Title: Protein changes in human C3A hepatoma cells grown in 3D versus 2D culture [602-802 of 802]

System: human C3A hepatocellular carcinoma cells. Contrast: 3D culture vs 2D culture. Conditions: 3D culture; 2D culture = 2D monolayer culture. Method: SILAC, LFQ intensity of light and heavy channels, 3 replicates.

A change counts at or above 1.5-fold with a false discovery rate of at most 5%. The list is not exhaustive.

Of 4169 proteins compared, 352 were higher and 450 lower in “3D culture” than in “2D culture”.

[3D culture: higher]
AGFG2: 1.6-fold, 3/3 agree; DNM2: 1.6-fold, 3/3 agree; PIR: 1.6-fold, 3/3 agree; PAH: 1.6-fold, 3/3 agree; GLRX3: 1.6-fold, 3/3 agree; SMARCA1: 1.6-fold, 3/3 agree; PPP5C: 1.6-fold, 3/3 agree; LIG1: 1.6-fold, 3/3 agree; NAMPT: 1.6-fold, 3/3 agree; CUTC: 1.6-fold, 3/3 agree; LMNB1: 1.6-fold, 3/3 agree; ABI2: 1.5-fold, 2/2 agree; ZNF687: 1.5-fold, 2/2 agree; H2AZ2/H2AZ1: 1.5-fold, 3/3 agree; PCIF1: 1.5-fold, 2/2 agree; QTRT1: 1.5-fold, 3/3 agree; ELP1: 1.5-fold, 3/3 agree; PTK2: 1.5-fold, 2/2 agree; CAD: 1.5-fold, 3/3 agree; CARHSP1: 1.5-fold, 3/3 agree; UBE2O: 1.5-fold, 3/3 agree; ROBO1: 1.5-fold, 3/3 agree; NT5DC2: 1.5-fold, 3/3 agree; GPATCH8: 1.5-fold, 3/3 agree; HSD17B7: 1.5-fold, 3/3 agree; CPOX: 1.5-fold, 3/3 agree; NECTIN2: 1.5-fold, 3/3 agree.
RPA1: 1.5-fold, 3/3 agree; PCNP: 1.5-fold, 3/3 agree; DYNLL1: 1.5-fold, 3/3 agree; PYGL: 1.5-fold, 3/3 agree; PDXDC1: 1.5-fold, 3/3 agree; PIK3C2A: 1.5-fold, 3/3 agree; UBE2V2: 1.5-fold, 3/3 agree; OAT: 1.5-fold, 3/3 agree; PROX1: 1.5-fold, 2/2 agree; INSR: 1.5-fold, 3/3 agree; CHORDC1: 1.5-fold, 3/3 agree; UBE2K: 1.5-fold, 3/3 agree; ATP1B1: 1.5-fold, 3/3 agree; DDAH2: 1.5-fold, 3/3 agree; DDX39A: 1.5-fold, 3/3 agree; QKI: 1.5-fold, 3/3 agree; ZNF346: 1.5-fold, 2/2 agree; H2AC20/H2AC18: 1.5-fold, 2/2 agree; ADSS2: 1.5-fold, 3/3 agree; SRP14: 1.5-fold, 3/3 agree; METAP2: 1.5-fold, 3/3 agree; HMGB1/HMGB1P1: 1.5-fold, 3/3 agree; PITPNB: 1.5-fold, 3/3 agree; AACS: 1.5-fold, 3/3 agree; RPA3: 1.5-fold, 3/3 agree.

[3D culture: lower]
PARP4: 1.7-fold, 3/3 agree; ACAD10: 1.7-fold, 3/3 agree; RDH14: 1.7-fold, 3/3 agree; CLN5: 1.7-fold, 2/2 agree; MCCC1: 1.7-fold, 3/3 agree; CLNS1A: 1.7-fold, 3/3 agree; HADHA: 1.7-fold, 3/3 agree; DOHH: 1.7-fold, 2/2 agree; GOLM2: 1.7-fold, 2/2 agree; LETM1: 1.7-fold, 3/3 agree; TOX4: 1.7-fold, 2/2 agree; NUDT19: 1.7-fold, 3/3 agree; GLT8D1: 1.7-fold, 3/3 agree; ASNS: 1.7-fold, 3/3 agree; DHRS7: 1.7-fold, 3/3 agree; STAT1: 1.7-fold, 3/3 agree; AAMP: 1.7-fold, 3/3 agree; MYO1D: 1.7-fold, 3/3 agree; ALDH3A2: 1.6-fold, 3/3 agree; CHCHD4: 1.6-fold, 3/3 agree; DGLUCY: 1.6-fold, 3/3 agree; CLCC1: 1.6-fold, 2/2 agree; SLC6A11: 1.6-fold, 3/3 agree.
ACOX3: 1.6-fold, 3/3 agree; GTPBP10: 1.6-fold, 2/2 agree; LACTB2: 1.6-fold, 3/3 agree; GSS: 1.6-fold, 3/3 agree; HMGCL: 1.6-fold, 3/3 agree; PTCD1: 1.6-fold, 2/2 agree; LIMA1: 1.6-fold, 3/3 agree; STAT6: 1.6-fold, 3/3 agree; PDZK1/PDZK1P1: 1.6-fold, 3/3 agree; CORO7: 1.6-fold, 2/2 agree; MTHFD2: 1.6-fold, 3/3 agree; FASTKD2: 1.6-fold, 3/3 agree; ACOT8: 1.6-fold, 3/3 agree; PSMF1: 1.6-fold, 3/3 agree; ARSL: 1.6-fold, 3/3 agree; MGAT2: 1.6-fold, 3/3 agree; SERPINB1: 1.6-fold, 3/3 agree; NMNAT1: 1.6-fold, 3/3 agree; FAS: 1.6-fold, 2/2 agree; DHRS7B: 1.6-fold, 2/2 agree; HAX1: 1.6-fold, 3/3 agree; G6PD: 1.6-fold, 3/3 agree; PNMA2: 1.6-fold, 2/2 agree.
TST: 1.6-fold, 3/3 agree; ARPC4: 1.6-fold, 3/3 agree; NT5E: 1.6-fold, 3/3 agree; GMPR2: 1.6-fold, 3/3 agree; PLS1: 1.6-fold, 3/3 agree; ATAD1: 1.6-fold, 3/3 agree; AGA: 1.6-fold, 2/2 agree; FBXO2: 1.6-fold, 3/3 agree; TEX264: 1.6-fold, 2/2 agree; SCO1: 1.6-fold, 3/3 agree; DBN1: 1.6-fold, 3/3 agree; MRPS12: 1.6-fold, 3/3 agree; EPS8L2: 1.6-fold, 3/3 agree; AIFM1: 1.6-fold, 3/3 agree; GAK: 1.6-fold, 3/3 agree; DHRS11: 1.6-fold, 3/3 agree; WARS1: 1.6-fold, 3/3 agree; ST6GAL1: 1.6-fold, 3/3 agree; RDH11: 1.6-fold, 3/3 agree; SRPRB: 1.6-fold, 3/3 agree; CERS2: 1.6-fold, 3/3 agree; MINPP1: 1.6-fold, 3/3 agree; SNX3: 1.6-fold, 3/3 agree.
RARS2: 1.6-fold, 3/3 agree; GALNT1: 1.6-fold, 3/3 agree; OSGEP: 1.6-fold, 3/3 agree; GLTP: 1.6-fold, 3/3 agree; HEXB: 1.6-fold, 3/3 agree; TP53RK: 1.6-fold, 3/3 agree; SLC30A7: 1.6-fold, 2/2 agree; GXYLT1: 1.6-fold, 2/2 agree; VPS16: 1.6-fold, 3/3 agree; GSTT1: 1.6-fold, 3/3 agree; SGPL1: 1.6-fold, 3/3 agree; SLC39A14: 1.6-fold, 3/3 agree; ARPC2: 1.6-fold, 3/3 agree; GGCX: 1.6-fold, 3/3 agree; PACS1: 1.6-fold, 2/2 agree; S100A6: 1.6-fold, 3/3 agree; HSD17B2: 1.6-fold, 3/3 agree; NCEH1: 1.6-fold, 3/3 agree; PPCS: 1.6-fold, 3/3 agree; PMPCB: 1.6-fold, 3/3 agree; PNPO: 1.6-fold, 3/3 agree; MTIF2: 1.6-fold, 3/3 agree; ARPC1B: 1.6-fold, 3/3 agree.
INPP5D: 1.6-fold, 3/3 agree; ACTR3: 1.6-fold, 3/3 agree; SUCLG1: 1.5-fold, 3/3 agree; ABCD1: 1.5-fold, 3/3 agree; UNC13D: 1.5-fold, 3/3 agree; CROCC: 1.5-fold, 3/3 agree; ACTR2: 1.5-fold, 3/3 agree; THNSL1: 1.5-fold, 3/3 agree; UNG: 1.5-fold, 3/3 agree; MAN1B1: 1.5-fold, 3/3 agree; TIMM22: 1.5-fold, 2/2 agree; MYO1C: 1.5-fold, 3/3 agree; LONP1: 1.5-fold, 3/3 agree; HINT2: 1.5-fold, 3/3 agree; DPP3: 1.5-fold, 3/3 agree; FSCN1: 1.5-fold, 3/3 agree; APEH: 1.5-fold, 3/3 agree; ECHDC1: 1.5-fold, 3/3 agree; ZGPAT: 1.5-fold, 3/3 agree; PSME3: 1.5-fold, 3/3 agree; DGUOK: 1.5-fold, 2/2 agree; OGFR: 1.5-fold, 3/3 agree; ACOT2: 1.5-fold, 3/3 agree.
GFUS: 1.5-fold, 3/3 agree; ATP5IF1: 1.5-fold, 3/3 agree; TXLNA: 1.5-fold, 3/3 agree; PPIF: 1.5-fold, 3/3 agree; ALDH5A1: 1.5-fold, 3/3 agree; DARS2: 1.5-fold, 3/3 agree; VAT1: 1.5-fold, 3/3 agree; TBC1D24: 1.5-fold, 3/3 agree; CKAP4: 1.5-fold, 3/3 agree; PC: 1.5-fold, 3/3 agree; AGMAT: 1.5-fold, 3/3 agree; FMC1: 1.5-fold, 2/2 agree; MAGED1: 1.5-fold, 2/2 agree; VAMP8: 1.5-fold, 3/3 agree; MAVS: 1.5-fold, 3/3 agree; ACTA2/ACTG2: 1.5-fold, 3/3 agree; CS: 1.5-fold, 3/3 agree; LAMTOR5: 1.5-fold, 2/2 agree; IDH2: 1.5-fold, 3/3 agree; LETMD1: 1.5-fold, 2/2 agree; DCAKD: 1.5-fold, 3/3 agree; ARPC3: 1.5-fold, 3/3 agree; CNPY2: 1.5-fold, 3/3 agree.
AKT1S1: 1.5-fold, 2/2 agree; AAK1: 1.5-fold, 3/3 agree; ISOC2: 1.5-fold, 3/3 agree; SMIM20: 1.5-fold, 2/2 agree; LACTB: 1.5-fold, 3/3 agree; PTRHD1: 1.5-fold, 3/3 agree; TMX4: 1.5-fold, 2/2 agree; DCXR: 1.5-fold, 3/3 agree; COQ9: 1.5-fold, 3/3 agree; CYB5B: 1.5-fold, 3/3 agree; COTL1: 1.5-fold, 3/3 agree.